## Proteome of cultured human dermal fibroblasts from unaffected donors (1 to 451 of 5870)

Dermal fibroblasts grown from skin biopsies of unaffected, unrelated people were cultured in high-glucose medium with fetal calf serum, then lysed whole for label-free proteomics. They served as controls in a study of an infant with a fatal mitochondrial disease caused by a splice variant in MRPL42, a protein of the large subunit of the mitochondrial ribosome. Mitochondrial ribosomes make the few respiratory-chain subunits encoded by mitochondrial DNA, so their loss causes a combined oxidative phosphorylation deficiency.

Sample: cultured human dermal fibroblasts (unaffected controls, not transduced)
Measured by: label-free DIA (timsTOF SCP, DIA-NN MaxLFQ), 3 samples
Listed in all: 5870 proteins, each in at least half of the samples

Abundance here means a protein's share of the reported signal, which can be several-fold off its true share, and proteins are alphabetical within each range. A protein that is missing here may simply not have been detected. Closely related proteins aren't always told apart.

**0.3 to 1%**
ACTN4 (Alpha-actinin-4); ANXA2 (Annexin A2); BASP1 (Brain acid soluble protein 1); CALD1 (Caldesmon); CALR (Calreticulin); CALU (Calumenin); CAVIN1 (Caveolae-associated protein 1); CFL1 (Cofilin-1); CKAP4 (Cytoskeleton-associated protein 4); CTSB (Cathepsin B); FKBP10 (Peptidyl-prolyl cis-trans isomerase FKBP10); FLNA (Filamin-A); FN1 (Fibronectin); GAPDH (Glyceraldehyde-3-phosphate dehydrogenase); H2BC21/H2BC11 (Histone H2B type 2-E); H3-3A (Histone H3.3); H4C1 (Histone H4); HNRNPA1 (Heterogeneous nuclear ribonucleoprotein A1); HNRNPA2B1 (Heterogeneous nuclear ribonucleoproteins A2/B1); HNRNPH1 (Heterogeneous nuclear ribonucleoprotein H); HSP90B1 (Endoplasmin); HSPA5 (Endoplasmic reticulum chaperone BiP); LGALS1 (Galectin-1); LMNA (Prelamin-A/C); MYH9 (Myosin-9); MYL6 (Myosin light polypeptide 6); P4HB (Protein disulfide-isomerase); PDIA3 (Protein disulfide-isomerase A3).
PPIB (Peptidyl-prolyl cis-trans isomerase B); RCN1 (Reticulocalbin-1); RPL34 (Large ribosomal subunit protein eL34); RPS27A (Ubiquitin-ribosomal protein eS31 fusion protein); S100A11 (Protein S100-A11); SERPINH1 (Serpin H1); SOD2 (Superoxide dismutase [Mn], mitochondrial); THBS1 (Thrombospondin-1); TPM1 (Tropomyosin alpha-1 chain); TPM2 (Tropomyosin beta chain); TPM3 (Tropomyosin alpha-3 chain); TUBA1C (Tubulin alpha-1C chain); VIM (Vimentin).

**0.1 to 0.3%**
ACTB (Actin, cytoplasmic 1); ACTG2 (Actin, gamma-enteric smooth muscle); ACTN1 (Alpha-actinin-1); AHNAK (Neuroblast differentiation-associated protein AHNAK); ALDOA (Fructose-bisphosphate aldolase A); ANPEP (Aminopeptidase N); ANXA1 (Annexin A1); ANXA5 (Annexin A5); AP2A1 (AP-2 complex subunit alpha-1); AP2B1 (AP-2 complex subunit beta); ATP2A2 (Sarcoplasmic/endoplasmic reticulum calcium ATPase 2); ATP5F1A (ATP synthase F(1) complex subunit alpha, mitochondrial); ATP5F1B (ATP synthase F(1) complex subunit beta, mitochondrial); ATP5PB (ATP synthase peripheral stalk subunit b, mitochondrial); B2M (Beta-2-microglobulin); CANX (Calnexin).
CAP1 (Adenylyl cyclase-associated protein 1); CAPZA1 (F-actin-capping protein subunit alpha-1); CAV1 (Caveolin-1); CD59 (CD59 glycoprotein); CD81 (CD81 antigen); CLCC1 (Chloride channel CLIC-like protein 1); CLIC1 (Chloride intracellular channel protein 1); CLIC4 (Chloride intracellular channel protein 4); CLTB (Clathrin light chain B); CLTC (Clathrin heavy chain 1); CNN2 (Calponin-2); CNN3 (Calponin-3); COL12A1 (Collagen alpha-1(XII) chain); COL1A1 (Collagen alpha-1(I) chain); COL1A2 (Collagen alpha-2(I) chain); CORO1C (Coronin-1C).
CTSD (Cathepsin D); CTSZ (Cathepsin Z); CTTN (Src substrate cortactin); CYB5R3 (NADH-cytochrome b5 reductase 3); DBN1 (Drebrin); DNAJB11 (DnaJ homolog subfamily B member 11); EEF1A2 (Elongation factor 1-alpha 2); EEF1B2 (Elongation factor 1-beta); EEF2 (Elongation factor 2); EIF5A (Eukaryotic translation initiation factor 5A-1); ENO1 (Alpha-enolase); FAP (Prolyl endopeptidase FAP); FKBP9 (Peptidyl-prolyl cis-trans isomerase FKBP9); FLNB (Filamin-B); FLNC (Filamin-C); FTH1 (Ferritin heavy chain).
GDI2 (Rab GDP dissociation inhibitor beta); GLS (Glutaminase kidney isoform, mitochondrial); GPI (Glucose-6-phosphate isomerase); GPNMB (Transmembrane glycoprotein NMB); GRN (Progranulin); GSTP1 (Glutathione S-transferase P); H1-0 (Histone H1.0); H1-2 (Histone H1.2); H1-5 (Histone H1.5); H2AC4/H2AC25/H2AC6 (Histone H2A type 1-B/E); H2AX (Histone H2AX); H3-7 (Histone H3-7); HADHA (Trifunctional enzyme subunit alpha, mitochondrial); HNRNPA3 (Heterogeneous nuclear ribonucleoprotein A3); HNRNPC (Heterogeneous nuclear ribonucleoproteins C1/C2); HNRNPDL (Heterogeneous nuclear ribonucleoprotein D-like).
HNRNPF (Heterogeneous nuclear ribonucleoprotein F); HNRNPK (Heterogeneous nuclear ribonucleoprotein K); HNRNPR (Heterogeneous nuclear ribonucleoprotein R); HNRNPU (Heterogeneous nuclear ribonucleoprotein U); HSP90AA1 (Heat shock protein HSP 90-alpha); HSP90AB1 (Heat shock protein HSP 90-beta); HSPA8 (Heat shock cognate 71 kDa protein); HSPB1 (Heat shock protein beta-1); HSPD1 (60 kDa heat shock protein, mitochondrial); ITGB1 (Integrin beta-1); LDHA (L-lactate dehydrogenase A chain); LIMA1 (LIM domain and actin-binding protein 1); LMO7 (LIM domain only protein 7); LRRC59 (Leucine-rich repeat-containing protein 59); MARCKS (Myristoylated alanine-rich C-kinase substrate); MDH2 (Malate dehydrogenase, mitochondrial).
MSN (Moesin); MT2A (Metallothionein-2); MYDGF (Myeloid-derived growth factor); MYL12B (Myosin regulatory light chain 12B); MYOF (Myoferlin); NCL (Nucleolin); NNMT (Nicotinamide N-methyltransferase); NPC2 (NPC intracellular cholesterol transporter 2); NPM1 (Nucleophosmin); P4HA1 (Prolyl 4-hydroxylase subunit alpha-1); P4HA2 (Prolyl 4-hydroxylase subunit alpha-2); PABPC4 (Polyadenylate-binding protein 4); PFN1 (Profilin-1); PGAM1 (Phosphoglycerate mutase 1); PGK1 (Phosphoglycerate kinase 1); PKM (Pyruvate kinase PKM).
PLEC (Plectin); PLOD2 (Procollagen-lysine,2-oxoglutarate 5-dioxygenase 2); PPIA (Peptidyl-prolyl cis-trans isomerase A); PRDX1 (Peroxiredoxin-1); PRDX4 (Peroxiredoxin-4); PRKCSH (Glucosidase 2 subunit beta); PSAP (Prosaposin); RAB1A (Ras-related protein Rab-1A); RAB7A (Ras-related protein Rab-7a); RALBP1 (RalA-binding protein 1); RAP1A (Ras-related protein Rap-1A); RAP1B (Ras-related protein Rap-1b); RPL10 (Large ribosomal subunit protein uL16); RPL12 (Large ribosomal subunit protein uL11); RPL13 (Large ribosomal subunit protein eL13); RPL14 (Large ribosomal subunit protein eL14).
RPL15 (Large ribosomal subunit protein eL15); RPL17 (Large ribosomal subunit protein uL22); RPL18 (Large ribosomal subunit protein eL18); RPL19 (Large ribosomal subunit protein eL19); RPL21 (Large ribosomal subunit protein eL21); RPL29 (Large ribosomal subunit protein eL29); RPL3 (Large ribosomal subunit protein uL3); RPL31 (Large ribosomal subunit protein eL31); RPL32 (Large ribosomal subunit protein eL32); RPL5 (Large ribosomal subunit protein uL18); RPL6 (Large ribosomal subunit protein eL6); RPL7 (Large ribosomal subunit protein uL30); RPL7A (Large ribosomal subunit protein eL8); RPLP0 (Large ribosomal subunit protein uL10); RPLP2 (Large ribosomal subunit protein P2); RPN1 (Dolichyl-diphosphooligosaccharide--protein glycosyltransferase subunit 1).
RPS10 (Small ribosomal subunit protein eS10); RPS16 (Small ribosomal subunit protein uS9); RPS24 (Small ribosomal subunit protein eS24); RPS3 (Small ribosomal subunit protein uS3); RPS5 (Small ribosomal subunit protein uS7); RPS7 (Small ribosomal subunit protein eS7); RRBP1 (Ribosome-binding protein 1); RTN4 (Reticulon-4); S100A10 (Protein S100-A10); S100A4 (Protein S100-A4); S100A6 (Protein S100-A6); SCARB2 (Lysosome membrane protein 2); SEC61B (Protein transport protein Sec61 subunit beta); SEPTIN11 (Septin-11); SEPTIN2 (Septin-2); SFPQ (Splicing factor, proline- and glutamine-rich).
SNRPD3 (Small nuclear ribonucleoprotein Sm D3); SPTAN1 (Spectrin alpha chain, non-erythrocytic 1); TAGLN (Transgelin); TAGLN2 (Transgelin-2); THY1 (Thy-1 membrane glycoprotein); TLN1 (Talin-1); TMED10 (Transmembrane emp24 domain-containing protein 10); TNC (Tenascin); TPI1 (Triosephosphate isomerase); TUBB (Tubulin beta chain); TUBB6 (Tubulin beta-6 chain); TXNDC5 (Thioredoxin domain-containing protein 5); UCHL1 (Ubiquitin carboxyl-terminal hydrolase isozyme L1); UQCRC2 (Cytochrome b-c1 complex subunit 2, mitochondrial); VCL (Vinculin); VCP (Transitional endoplasmic reticulum ATPase).
VDAC1 (Non-selective voltage-gated ion channel VDAC1); VDAC2 (Non-selective voltage-gated ion channel VDAC2); YBX1 (Y-box-binding protein 1); YWHAE (14-3-3 protein epsilon); YWHAG (14-3-3 protein gamma); YWHAQ (14-3-3 protein theta); YWHAZ (14-3-3 protein zeta/delta); ZYX (Zyxin).

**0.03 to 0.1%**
AKAP12 (A-kinase anchor protein 12); AKR1A1 (Aldo-keto reductase family 1 member A1); ALDH18A1 (Delta-1-pyrroline-5-carboxylate synthase); ANXA11 (Annexin A11); ANXA6 (Annexin A6); AP2M1 (AP-2 complex subunit mu); ARPC1B (Actin-related protein 2/3 complex subunit 1B); ARPC2 (Actin-related protein 2/3 complex subunit 2); ASPH (Aspartyl/asparaginyl beta-hydroxylase); ATL3 (Atlastin-3); ATP1A1 (Sodium/potassium-transporting ATPase subunit alpha-1); ATP2B4 (Plasma membrane calcium-transporting ATPase 4).
ATP5PD (ATP synthase peripheral stalk subunit d, mitochondrial); ATP6V1A (V-type proton ATPase catalytic subunit A); ATP6V1E1 (V-type proton ATPase subunit E 1); BANF1 (Barrier-to-autointegration factor); BCLAF1 (Bcl-2-associated transcription factor 1); BSG (Basigin); C4A (Complement C4-A); CAPZA2 (F-actin-capping protein subunit alpha-2); CAPZB (F-actin-capping protein subunit beta); CAVIN3 (Caveolae-associated protein 3); CCDC124 (Coiled-coil domain-containing protein 124); CCT3 (T-complex protein 1 subunit gamma).
CCT5 (T-complex protein 1 subunit epsilon); CCT6A (T-complex protein 1 subunit zeta); CCT6B (T-complex protein 1 subunit zeta-2); CD151 (CD151 antigen); CD44 (CD44 antigen); CDC42 (Cell division control protein 42 homolog); CFL2 (Cofilin-2); CNPY2 (Protein canopy homolog 2); COL3A1 (Collagen alpha-1(III) chain); COL6A1 (Collagen alpha-1(VI) chain); COL6A2 (Collagen alpha-2(VI) chain); COL6A3 (Collagen alpha-3(VI) chain).
COL8A1 (Collagen alpha-1(VIII) chain); COMT (Catechol O-methyltransferase); COX7A2 (Cytochrome c oxidase subunit 7A2, mitochondrial); CRYAB (Alpha-crystallin B chain); CTNNA1 (Catenin alpha-1); CTSA (Lysosomal protective protein); DDOST (Dolichyl-diphosphooligosaccharide--protein glycosyltransferase 48 kDa subunit); DDX1 (ATP-dependent RNA helicase DDX1); DDX17 (Probable ATP-dependent RNA helicase DDX17); DDX39B (Spliceosome RNA helicase DDX39B); DHX9 (ATP-dependent RNA helicase A); DLST (Dihydrolipoyllysine-residue succinyltransferase component of 2-oxoglutarate dehydrogenase complex, mitochondrial).
DPP4 (Dipeptidyl peptidase 4); DPYSL2 (Dihydropyrimidinase-related protein 2); DPYSL3 (Dihydropyrimidinase-related protein 3); DSTN (Destrin); DYNLL1 (Dynein light chain 1, cytoplasmic); ECHS1 (Enoyl-CoA hydratase, mitochondrial); EEA1 (Early endosome antigen 1); EEF1A1 (Elongation factor 1-alpha 1); EEF1D (Elongation factor 1-delta); EHD2 (EH domain-containing protein 2); EMD (Emerin); ERP29 (Endoplasmic reticulum resident protein 29).
ERP44 (Endoplasmic reticulum resident protein 44); ESYT1 (Extended synaptotagmin-1); ETFB (Electron transfer flavoprotein subunit beta); FBLN2 (Fibulin-2); FHL2 (Four and a half LIM domains protein 2); FSTL1 (Follistatin-related protein 1); FTL (Ferritin light chain); GANAB (Neutral alpha-glucosidase AB); GBA1 (Lysosomal acid glucosylceramidase); GLB1 (Beta-galactosidase); GNAI2 (Guanine nucleotide-binding protein G(i) subunit alpha-2); GNG12 (Guanine nucleotide-binding protein G(I)/G(S)/G(O) subunit gamma-12).
GNS (N-acetylglucosamine-6-sulfatase); GPC1 (Glypican-1); GREM1 (Gremlin-1); GSN (Gelsolin); H2AZ1/H2AZ2 (Histone H2A.Z); HDGF (Hepatoma-derived growth factor); HDLBP (Vigilin); HEXB (Beta-hexosaminidase subunit beta); HK1 (Hexokinase-1); HNRNPA0 (Heterogeneous nuclear ribonucleoprotein A0); HNRNPAB (Heterogeneous nuclear ribonucleoprotein A/B); HNRNPD (Heterogeneous nuclear ribonucleoprotein D0).
HNRNPL (Heterogeneous nuclear ribonucleoprotein L); HNRNPM (Heterogeneous nuclear ribonucleoprotein M); HP1BP3 (Heterochromatin protein 1-binding protein 3); HSD17B12 (Very-long-chain 3-oxoacyl-CoA reductase); HSPA1A/HSPA1B (Heat shock 70 kDa protein 1A); HSPA9 (Stress-70 protein, mitochondrial); HYOU1 (Hypoxia up-regulated protein 1); ICAM1 (Intercellular adhesion molecule 1); IDH2 (Isocitrate dehydrogenase [NADP], mitochondrial); IGFBP7 (Insulin-like growth factor-binding protein 7); IKBIP (Inhibitor of nuclear factor kappa-B kinase-interacting protein); ILF3 (Interleukin enhancer-binding factor 3).
IPO5 (Importin-5); IQGAP1 (Ras GTPase-activating-like protein IQGAP1); ITGA11 (Integrin alpha-11); KHDRBS1 (KH domain-containing, RNA-binding, signal transduction-associated protein 1); KPNB1 (Importin subunit beta-1); KRT1 (Keratin, type II cytoskeletal 1); KRT10 (Keratin, type I cytoskeletal 10); LAMP1 (Lysosome-associated membrane glycoprotein 1); LAMP2 (Lysosome-associated membrane glycoprotein 2); LDHB (L-lactate dehydrogenase B chain); LGALS3 (Galectin-3); LMAN1 (Protein ERGIC-53).
LMNB1 (Lamin-B1); LMNB2 (Lamin-B2); LRP1 (Prolow-density lipoprotein receptor-related protein 1); LUC7L2 (Putative RNA-binding protein Luc7-like 2); MATR3 (Matrin-3); MCFD2 (Multiple coagulation factor deficiency protein 2); MDH1 (Malate dehydrogenase, cytoplasmic); MME (Neprilysin); MMP14 (Matrix metalloproteinase-14); MRPL11 (Large ribosomal subunit protein uL11m); MTDH (Protein LYRIC); MTPN (Myotrophin).
MVP (Major vault protein); MYH10 (Myosin-10); MYH11 (Myosin-11); MYL9 (Myosin regulatory light polypeptide 9); MYLK (Myosin light chain kinase, smooth muscle); MYO1B (Unconventional myosin-Ib); MYO1C (Unconventional myosin-Ic); MYO1D (Unconventional myosin-Id); NACA (Nascent polypeptide-associated complex subunit alpha, muscle-specific form); NAP1L1 (Nucleosome assembly protein 1-like 1); NME2 (Nucleoside diphosphate kinase B); NONO (Non-POU domain-containing octamer-binding protein).
NT5E (5'-nucleotidase); PDIA4 (Protein disulfide-isomerase A4); PDIA5 (Protein disulfide-isomerase A5); PDIA6 (Protein disulfide-isomerase A6); PDLIM1 (PDZ and LIM domain protein 1); PDLIM7 (PDZ and LIM domain protein 7); PEA15 (Astrocytic phosphoprotein PEA-15); PLBD2 (Putative phospholipase B-like 2); PLIN3 (Perilipin-3); PLOD1 (Procollagen-lysine,2-oxoglutarate 5-dioxygenase 1); PLS3 (Plastin-3); PPP1R12A (Protein phosphatase 1 regulatory subunit 12A).
PRDX2 (Peroxiredoxin-2); PRDX3 (Thioredoxin-dependent peroxide reductase, mitochondrial); PRDX5 (Peroxiredoxin-5, mitochondrial); PRDX6 (Peroxiredoxin-6); PSMC4 (26S proteasome regulatory subunit 6B); PSMD2 (26S proteasome non-ATPase regulatory subunit 2); PTBP1 (Polypyrimidine tract-binding protein 1); PTGES3 (Prostaglandin E synthase 3); PTTG1IP (Pituitary tumor-transforming gene 1 protein-interacting protein); RAB11B (Ras-related protein Rab-11B); RAB1B (Ras-related protein Rab-1B); RAB5C (Ras-related protein Rab-5C).
RAD23B (UV excision repair protein RAD23 homolog B); RALY (RNA-binding protein Raly); RBMX (RNA-binding motif protein, X chromosome); RCN3 (Reticulocalbin-3); REEP5 (Receptor expression-enhancing protein 5); RHOA (Transforming protein RhoA); RHOB (Rho-related GTP-binding protein RhoB); RPL10A (Large ribosomal subunit protein uL1); RPL11 (Large ribosomal subunit protein uL5); RPL13A (Large ribosomal subunit protein uL13); RPL18A (Large ribosomal subunit protein eL20); RPL22 (Large ribosomal subunit protein eL22).
RPL23A (Large ribosomal subunit protein uL23); RPL24 (Large ribosomal subunit protein eL24); RPL26 (Large ribosomal subunit protein uL24); RPL27 (Large ribosomal subunit protein eL27); RPL27A (Large ribosomal subunit protein uL15); RPL30 (Large ribosomal subunit protein eL30); RPL35A (Large ribosomal subunit protein eL33); RPL37A (Large ribosomal subunit protein eL43); RPL4 (Large ribosomal subunit protein uL4); RPL8 (Large ribosomal subunit protein uL2); RPL9 (Large ribosomal subunit protein uL6); RPS11 (Small ribosomal subunit protein uS17).
RPS12 (Small ribosomal subunit protein eS12); RPS13 (Small ribosomal subunit protein uS15); RPS14 (Small ribosomal subunit protein uS11); RPS17 (Small ribosomal subunit protein eS17); RPS18 (Small ribosomal subunit protein uS13); RPS19 (Small ribosomal subunit protein eS19); RPS2 (Small ribosomal subunit protein uS5); RPS26 (Small ribosomal subunit protein eS26); RPS27L (Ribosomal protein eS27-like); RPS3A (Small ribosomal subunit protein eS1); RPS4X (Small ribosomal subunit protein eS4, X isoform); RPS6 (Small ribosomal subunit protein eS6).
RPS8 (Small ribosomal subunit protein eS8); RPS9 (Small ribosomal subunit protein uS4); RSU1 (Ras suppressor protein 1); SCP2 (Sterol carrier protein 2); SEPTIN7 (Septin-7); SERBP1 (SERPINE1 mRNA-binding protein 1); SERPINE2 (Glia-derived nexin); SET (Protein SET); SLC1A5 (Neutral amino acid transporter B(0)); SLC25A3 (Solute carrier family 25 member 3); SLC25A6 (ADP/ATP translocase 3); SLC44A1 (Choline transporter-like protein 1).
SND1 (Staphylococcal nuclease domain-containing protein 1); SNRPB/SNRPN (Small nuclear ribonucleoprotein-associated proteins B and B'); SNRPD2 (Small nuclear ribonucleoprotein Sm D2); SOD1 (Superoxide dismutase [Cu-Zn]); SPARC (SPARC); SPTBN1 (Spectrin beta chain, non-erythrocytic 1); SRP14 (Signal recognition particle 14 kDa protein); SRPRB (Signal recognition particle receptor subunit beta); SRSF3 (Serine/arginine-rich splicing factor 3); SSR4 (Translocon-associated protein subunit delta); STOM (Stomatin); STOML2 (Stomatin-like protein 2, mitochondrial).
SUMF2 (Inactive C-alpha-formylglycine-generating enzyme 2); SUMO3 (Small ubiquitin-related modifier 3); SURF4 (Surfeit locus protein 4); SYNCRIP (Heterogeneous nuclear ribonucleoprotein Q); SYNPO2 (Synaptopodin-2); TALDO1 (Transaldolase); TFRC (Transferrin receptor protein 1); TGFBI (Transforming growth factor-beta-induced protein ig-h3); TKT (Transketolase); TMSB4X (Thymosin beta-4); TPM4 (Tropomyosin alpha-4 chain); TUBA4A (Tubulin alpha-4A chain).
TUBAL3 (Tubulin alpha chain-like 3); TUBB1 (Tubulin beta-1 chain); TUBB4B (Tubulin beta-4B chain); U2AF2 (Splicing factor U2AF 65 kDa subunit); UBA1 (Ubiquitin-like modifier-activating enzyme 1); UGGT1 (UDP-glucose:glycoprotein glucosyltransferase 1); VAT1 (Synaptic vesicle membrane protein VAT-1 homolog); VDAC3 (Non-selective voltage-gated ion channel VDAC3); WDR1 (WD repeat-containing protein 1); XRCC5 (X-ray repair cross-complementing protein 5); XRCC6 (X-ray repair cross-complementing protein 6); YBX3 (Y-box-binding protein 3).
YWHAB (14-3-3 protein beta/alpha); ZNF638 (Zinc finger protein 638).

Ranked by share of total protein signal, the most abundant proteins include vimentin, non-muscle myosin and tropomyosins, along with many ER proteins that fold and process collagen and other secreted proteins (SERPINH1, P4HB, FKBP10, PPIB) or bind calcium (calumenin, reticulocalbin-1). The secreted matrix proteins fibronectin and thrombospondin-1 also rank high, as expected for cells whose main job is building extracellular matrix.